Human iPSC-derived neurons at day 5 versus day 3 of NEUROG3-induced differentiation (rows 1–253 of 2029)

A human iPSC line carrying a doxycycline-inducible neurogenin-3 (NEUROG3) transgene was differentiated into neurons. This comparison covers the late phase, from day 3 to day 5 after induction. Neurogenin-3 is best known as a regulator of pancreatic and intestinal endocrine cell differentiation, but in this model its induction drives cells out of the pluripotent state and into a neuronal program.

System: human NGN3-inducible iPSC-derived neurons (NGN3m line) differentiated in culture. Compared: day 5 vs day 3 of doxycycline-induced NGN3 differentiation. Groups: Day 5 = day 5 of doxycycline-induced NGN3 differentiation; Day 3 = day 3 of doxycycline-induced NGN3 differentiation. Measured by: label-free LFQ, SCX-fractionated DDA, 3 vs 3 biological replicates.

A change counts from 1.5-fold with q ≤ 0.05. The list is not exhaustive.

Of 4799 proteins tested, 984 were higher and 1045 lower in “Day 5” than in “Day 3”.

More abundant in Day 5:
CD166 antigen (ALCAM): 470-fold; P2X purinoceptor 3 (P2RX3): 99-fold; Thrombospondin type-1 domain-containing protein 7A (THSD7A): 48-fold; Alpha-internexin (INA): 39-fold; Guanine nucleotide-binding protein G(I)/G(S)/G(O) subunit gamma-2 (GNG2): 38-fold; Melanocyte protein PMEL (PMEL): 29-fold; Gamma-synuclein (SNCG): 26-fold; C-Jun-amino-terminal kinase-interacting protein 3 (MAPK8IP3): 25-fold; Peripherin (PRPH): 22-fold; Ankyrin-2 (ANK2): 21-fold; PDZ and LIM domain protein 3 (PDLIM3): 20-fold; Basal cell adhesion molecule (BCAM): 19-fold; Kinesin heavy chain isoform 5A (KIF5A): 19-fold; Paralemmin-1 (PALM): 19-fold; Protein RUFY3 (RUFY3): 18-fold; Plexin-A3 (PLXNA3): 16-fold; Neuropilin-2 (NRP2): 14-fold; Agrin (AGRN): 13-fold; Inositol 1,4,5-trisphosphate-gated calcium channel ITPR2 (ITPR2): 13-fold; Tropomodulin-2 (TMOD2): 12-fold; GDNF family receptor alpha-1 (GFRA1): 12-fold; Suppression of tumorigenicity 18 protein (ST18): 12-fold; Leukocyte surface antigen CD47 (CD47): 12-fold; Neural cell adhesion molecule L1 (L1CAM): 12-fold; NADH-cytochrome b5 reductase 1 (CYB5R1): 12-fold.
Guanine nucleotide-binding protein G(I)/G(S)/G(O) subunit gamma-8 (GNG8): 11-fold; Calmegin (CLGN): 10-fold; Syntaxin-1B (STX1B): 10-fold; Acid-sensing ion channel 1 (ASIC1): 10-fold; MAGUK p55 subfamily member 2 (MPP2): 10-fold; Microtubule cross-linking factor 3 (MTCL3): 9.9-fold; Cell adhesion molecule 1 (CADM1): 9.7-fold; EGF-like repeat and discoidin I-like domain-containing protein 3 (EDIL3): 9-fold; Heme oxygenase 1 (HMOX1): 8.7-fold; Junction plakoglobin (JUP): 8.2-fold; Neuromodulin (GAP43): 8.2-fold; Transmembrane protein 132A (TMEM132A): 7.7-fold; Dystonin (DST): 7.2-fold; NAD(+) hydrolase SARM1 (SARM1): 7.1-fold; Synaptophysin (SYP): 7-fold; Nucleolar protein 4-like (NOL4L): 6.7-fold; Follistatin-related protein 1 (FSTL1): 6.3-fold; AP-3 complex subunit beta-2 (AP3B2): 6.3-fold; Erythrocyte membrane protein band 4.1 like 3 (EPB41L3): 6.3-fold; Transcription factor COE3 (EBF3): 5.9-fold; Cadherin-2 (CDH2): 5.8-fold; ATPase family AAA domain-containing protein 2B (ATAD2B): 5.7-fold; ELAV-like protein 4 (ELAVL4): 5.4-fold; Transgelin-3 (TAGLN3): 5.4-fold; Glypican-6 (GPC6): 5.4-fold.
ELAV-like protein (ELAVL2): 5.3-fold; Epiplakin (EPPK1): 5.2-fold; Carnitine O-acetyltransferase (CRAT): 5.2-fold; Receptor-type tyrosine-protein phosphatase delta (PTPRD): 5.2-fold; Dynamin-1 (DNM1): 4.9-fold; Histone H1.0 (H1-0): 4.9-fold; Guanine nucleotide-binding protein G(o) subunit alpha (GNAO1): 4.8-fold; Neural cell adhesion molecule 1 (NCAM1): 4.8-fold; ELAV-like protein 3 (ELAVL3): 4.7-fold; Synaptotagmin-11 (SYT11): 4.7-fold; Death-associated protein kinase 1 (DAPK1): 4.6-fold; Capping protein-inhibiting regulator of actin dynamics (CRACD): 4.6-fold; Solute carrier family 12 member 7 (SLC12A7): 4.6-fold.

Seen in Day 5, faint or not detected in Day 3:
Matrix-remodeling-associated protein 7 (MXRA7): 3/3 replicates; Guanine nucleotide-binding protein G(I)/G(S)/G(O) subunit gamma-3 (GNG3): 3/3 replicates; OX-2 membrane glycoprotein (CD200): 3/3 replicates; Contactin-2 (CNTN2): 3/3 replicates; Disintegrin and metalloproteinase domain-containing protein 11 (ADAM11): 3/3 replicates; Reticulon-1 (RTN1): 3/3 replicates; Ciliary neurotrophic factor receptor subunit alpha (CNTFR): 3/3 replicates; Guanine nucleotide exchange factor VAV3 (VAV3): 3/3 replicates; Sodium/calcium exchanger 2 (SLC8A2): 3/3 replicates; NADH dehydrogenase [ubiquinone] 1 alpha subcomplex subunit 3 (NDUFA3): 3/3 replicates; Ras-related protein Rab-6B (RAB6B): 3/3 replicates; RNA 2'-O-methyltransferase FBLL1 (FBLL1): 3/3 replicates; High affinity nerve growth factor receptor (NTRK1): 3/3 replicates; Sarcoplasmic/endoplasmic reticulum calcium ATPase 1 (ATP2A1): 3/3 replicates; Guanine nucleotide-binding protein G(q) subunit alpha (GNAQ): 3/3 replicates; Cadherin-6 (CDH6): 3/3 replicates; Rho-related GTP-binding protein RhoB (RHOB): 3/3 replicates; Unconventional myosin-IXa (MYO9A): 3/3 replicates; Spectrin beta chain, non-erythrocytic 4 (SPTBN4): 3/3 replicates; Zinc finger protein 579 (ZNF579): 3/3 replicates; Protein sidekick-1 (SDK1): 3/3 replicates; C-Jun-amino-terminal kinase-interacting protein 1 (MAPK8IP1): 3/3 replicates; Actin-like protein 6B (ACTL6B): 3/3 replicates; cGMP-dependent protein kinase 1 (PRKG1): 3/3 replicates; Tau-tubulin kinase 1 (TTBK1): 3/3 replicates; Septin-5 (SEPTIN5): 3/3 replicates; MAP4K4: 3/3 replicates; Neuronal cell adhesion molecule (NRCAM): 3/3 replicates; Cadherin-12 (CDH12): 3/3 replicates; Transmembrane protein 132E (TMEM132E): 3/3 replicates.
Syntaxin-1A (STX1A): 3/3 replicates; Upstream stimulatory factor 2 (USF2): 3/3 replicates; Splicing regulator ARVCF (ARVCF): 3/3 replicates; Inactive tyrosine-protein kinase PEAK1 (PEAK1): 3/3 replicates; Microtubule-associated protein tau (MAPT): 3/3 replicates; Tyrosine-protein kinase Fyn (FYN): 3/3 replicates; N-terminal EF-hand calcium-binding protein 2 (NECAB2): 3/3 replicates; Roundabout homolog 2 (ROBO2): 3/3 replicates; Ephrin-B2 (EFNB2): 3/3 replicates; Semaphorin-6D (SEMA6D): 3/3 replicates; Microtubule-associated protein 2 (MAP2): 3/3 replicates; Myelin transcription factor 1 (MYT1): 3/3 replicates; 3-oxoacyl-[acyl-carrier-protein] synthase, mitochondrial (OXSM): 3/3 replicates; Glypican-1 (GPC1): 3/3 replicates; Tetraspanin-14 (TSPAN14): 3/3 replicates; Raftlin (RFTN1): 3/3 replicates; Stonin-2 (STON2): 3/3 replicates; Neurofascin (NFASC): 3/3 replicates; Ephrin type-A receptor 5 (EPHA5): 3/3 replicates; Protein disulfide isomerase CRELD1 (CRELD1): 3/3 replicates; NAC-alpha domain-containing protein 1 (NACAD): 3/3 replicates; Thioredoxin-related transmembrane protein 4 (TMX4): 3/3 replicates; Translocation protein SEC62 (SEC62): 3/3 replicates; Sphingomyelin phosphodiesterase 3 (SMPD3): 3/3 replicates; One cut domain family member 2 (ONECUT2): 3/3 replicates; Dehydrogenase/reductase SDR family member 4 (DHRS4): 3/3 replicates; Coronin-1A (CORO1A): 3/3 replicates; WD repeat-containing protein 37 (WDR37): 3/3 replicates; Clusterin (CLU): 3/3 replicates; CUGBP Elav-like family member 3 (CELF3): 3/3 replicates.
Thrombospondin type-1 domain-containing protein 7B (THSD7B): 3/3 replicates; Secretogranin-3 (SCG3): 3/3 replicates; Chromogranin-A (CHGA): 3/3 replicates; Acyl-coenzyme A thioesterase 8 (ACOT8): 3/3 replicates.

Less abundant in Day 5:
Centromere protein F (CENPF): 37-fold; Kinesin-like protein KIF22 (KIF22): 17-fold; Disks large-associated protein 5 (DLGAP5): 13-fold; Kinesin-like protein KIF15 (KIF15): 8.9-fold; Spindle and kinetochore-associated protein 3 (SKA3): 8.3-fold; Lymphoid-specific helicase (HELLS): 8.2-fold; WD repeat and HMG-box DNA-binding protein 1 (WDHD1): 7.9-fold; Proliferation marker protein Ki-67 (MKI67): 7.8-fold.
N-acetylgalactosaminyltransferase 7 (GALNT7): 7.8-fold; Fanconi anemia group I protein (FANCI): 7-fold; Anillin (ANLN): 6.5-fold; DNA ligase 1 (LIG1): 6.3-fold; Leucine-rich repeat flightless-interacting protein 1 (LRRFIP1): 6.2-fold; Mitotic checkpoint serine/threonine-protein kinase BUB1 beta (BUB1B): 5.9-fold; UPF0489 protein C5orf22 (C5orf22): 5.9-fold; Lymphokine-activated killer T-cell-originated protein kinase (PBK): 5.8-fold.
MAP7 domain-containing protein 3 (MAP7D3): 5.7-fold; Fanconi anemia group D2 protein (FANCD2): 5.5-fold; LIM and cysteine-rich domains protein 1 (LMCD1): 5.2-fold; Nucleoside diphosphate kinase A (NME1): 5-fold; Kinetochore protein NDC80 homolog (NDC80): 4.9-fold; DNA excision repair protein ERCC-6-like (ERCC6L): 4.9-fold; DNA polymerase alpha catalytic subunit (POLA1): 4.6-fold; High mobility group protein B2 (HMGB2): 4.5-fold.
Nucleotide triphosphate diphosphatase NUDT15 (NUDT15): 4.5-fold; E3 ubiquitin-protein ligase UHRF1 (UHRF1): 4.2-fold; Chromatin assembly factor 1 subunit A (CHAF1A): 4.2-fold; Calbindin (CALB1): 4.2-fold; Cilia- and flagella-associated protein 298 (CFAP298): 4.1-fold; Leucine zipper protein 1 (LUZP1): 4.1-fold; PEST proteolytic signal-containing nuclear protein (PCNP): 4-fold; F-box only protein 22 (FBXO22): 3.9-fold.
Protein HEXIM1 (HEXIM1): 3.9-fold; Nuclear autoantigenic sperm protein (NASP): 3.8-fold; SKA complex subunit 1 (SKA1): 3.8-fold; General transcription factor IIF subunit 2 (GTF2F2): 3.7-fold; Neuroblast differentiation-associated protein AHNAK (AHNAK): 3.6-fold; Dihydrofolate reductase (DHFR): 3.6-fold; Fatty acid-binding protein 5 (FABP5): 3.5-fold; KH domain-containing RNA-binding protein QKI (QKI): 3.5-fold.
Adapter SH3BGRL (SH3BGRL): 3.5-fold; Trinucleotide repeat-containing gene 6B protein (TNRC6B): 3.5-fold; RNA polymerase-associated protein RTF1 homolog (RTF1): 3.5-fold; Protein SET (SET/SETSIP): 3.5-fold; Ubiquitin-conjugating enzyme E2 S (UBE2S): 3.5-fold; Targeting protein for Xklp2 (TPX2): 3.4-fold; Kinetochore protein Nuf2 (NUF2): 3.4-fold; Kanadaptin (SLC4A1AP): 3.4-fold.
Ubiquitin-conjugating enzyme E2 E2 (UBE2E2/UBE2E3): 3.3-fold; DnaJ homolog subfamily C member 2 (DNAJC2): 3.3-fold; Proliferating cell nuclear antigen (PCNA): 3.3-fold; Ubiquitin-like domain-containing CTD phosphatase 1 (UBLCP1): 3.3-fold; Gamma-glutamylcyclotransferase (GGCT): 3.2-fold; DNA polymerase epsilon catalytic subunit A (POLE): 3.2-fold; Coiled-coil domain-containing protein 25 (CCDC25): 3.2-fold; Macrophage-capping protein (CAPG): 3.2-fold.
Ubiquitin-conjugating enzyme E2 C (UBE2C): 3.2-fold; eIF5-mimic protein 1 (BZW2): 3.1-fold; Ribonuclease H2 subunit A (RNASEH2A): 3.1-fold; Kinesin-like protein KIF2C (KIF2C): 3.1-fold; PMS1 protein homolog 1 (PMS1): 3.1-fold; E3 ubiquitin-protein ligase RNF114 (RNF114): 3.1-fold; Craniofacial development protein 1 (CFDP1): 3.1-fold.

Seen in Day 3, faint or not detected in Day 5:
Eukaryotic translation initiation factor 1b (EIF1B): 3/3 replicates; Hydrocephalus-inducing protein homolog (HYDIN): 3/3 replicates; DNA replication ATP-dependent helicase/nuclease DNA2 (DNA2): 3/3 replicates; Huntingtin-interacting protein K (HYPK): 3/3 replicates; DNA replication complex GINS protein PSF3 (GINS3): 3/3 replicates; Cytoskeleton-associated protein 2 (CKAP2): 3/3 replicates; D-aminoacyl-tRNA deacylase 1 (DTD1): 3/3 replicates; Protein diaphanous homolog 3 (DIAPH3): 3/3 replicates; Ribonuclease H2 subunit C (RNASEH2C): 3/3 replicates; Ubiquitin-conjugating enzyme E2 T (UBE2T): 3/3 replicates; Protein PIMREG (PIMREG): 3/3 replicates; ADP-ribosylation factor-like protein 6-interacting protein 4 (ARL6IP4): 3/3 replicates; Rac GTPase-activating protein 1 (RACGAP1): 3/3 replicates; dCTP pyrophosphatase 1 (DCTPP1): 3/3 replicates; DNA replication complex GINS protein PSF1 (GINS1): 3/3 replicates; Forkhead box protein P4 (FOXP4): 3/3 replicates; Ribonucleoside-diphosphate reductase subunit M2 (RRM2): 3/3 replicates; Mitotic spindle assembly checkpoint protein MAD2A (MAD2L1): 3/3 replicates; NADH-cytochrome b5 reductase 2 (CYB5R2): 3/3 replicates; E3 ubiquitin-protein ligase RNF220 (RNF220): 3/3 replicates.
Geminin (GMNN): 3/3 replicates; Mediator of RNA polymerase II transcription subunit 27 (MED27): 3/3 replicates; BCL-6 corepressor (BCOR): 3/3 replicates; 3'-5' exoribonuclease 1 (ERI1): 3/3 replicates; RPA-interacting protein (RPAIN): 3/3 replicates; Nucleolar and spindle-associated protein 1 (NUSAP1): 3/3 replicates; Pre-mRNA-processing factor 39 (PRPF39): 3/3 replicates; UPF0696 protein C11orf68 (C11orf68): 3/3 replicates; Histone deacetylase 5 (HDAC5): 3/3 replicates; Transcription initiation factor IIE subunit beta (GTF2E2): 3/3 replicates; Plastin-1 (PLS1): 3/3 replicates; Formin-binding protein 4 (FNBP4): 3/3 replicates; tRNA N6-adenosine threonylcarbamoyltransferase (OSGEP): 3/3 replicates; Ribonuclease H2 subunit B (RNASEH2B): 3/3 replicates; M-phase inducer phosphatase 3 (CDC25C): 3/3 replicates; UV excision repair protein RAD23 homolog A (RAD23A): 3/3 replicates; Cyclin-A2 (CCNA2): 3/3 replicates; Transcriptional coactivator YAP1 (YAP1): 3/3 replicates; R3H domain-containing protein 1 (R3HDM1): 3/3 replicates; Pirin (PIR): 3/3 replicates.
TNFAIP3-interacting protein 1 (TNIP1): 3/3 replicates; Cellular retinoic acid-binding protein 2 (CRABP2): 3/3 replicates; Little elongation complex subunit 1 (ICE1): 3/3 replicates; Scavenger receptor class B member 1 (SCARB1): 3/3 replicates; Rho GTPase-activating protein 28 (ARHGAP28): 3/3 replicates; Arfaptin-2 (ARFIP2): 3/3 replicates; Transcription factor 7-like 1 (TCF7L1): 3/3 replicates; Zinc finger MIZ domain-containing protein 1 (ZMIZ1): 3/3 replicates; Poly(ADP-ribose) glycohydrolase (PARG): 3/3 replicates; Apoptosis-stimulating of p53 protein 2 (TP53BP2): 3/3 replicates; Transcription initiation factor TFIID subunit 7 (TAF7): 3/3 replicates; Transforming acidic coiled-coil-containing protein 3 (TACC3): 3/3 replicates; DNA polymerase delta subunit 3 (POLD3): 3/3 replicates; Proline-serine-threonine phosphatase-interacting protein 1 (PSTPIP1): 3/3 replicates; Tyrosyl-DNA phosphodiesterase 2 (TDP2): 3/3 replicates; H/ACA ribonucleoprotein complex non-core subunit NAF1 (NAF1): 3/3 replicates; Cyclin-dependent kinases regulatory subunit 2 (CKS2): 3/3 replicates; Methanethiol oxidase (SELENBP1): 3/3 replicates; Cell division cycle protein 20 homolog (CDC20): 3/3 replicates; Anoctamin-6 (ANO6): 3/3 replicates.
DNA-directed RNA polymerase III subunit RPC7 (POLR3G): 3/3 replicates; Serine/threonine-protein kinase Chk1 (CHEK1): 3/3 replicates; m7GpppN-mRNA hydrolase (DCP2): 3/3 replicates.

Between day 3 and day 5 the cells gain proteins typical of sensory-like neurons, including the ATP receptor P2RX3, the NGF receptor NTRK1, peripherin and alpha-internexin, together with synaptic and axonal proteins such as STX1B, KIF5A and CNTN2. Replication and mitosis proteins (MKI67, NDC80, UHRF1, POLA1, CENPF) fall, consistent with exit from the cell cycle.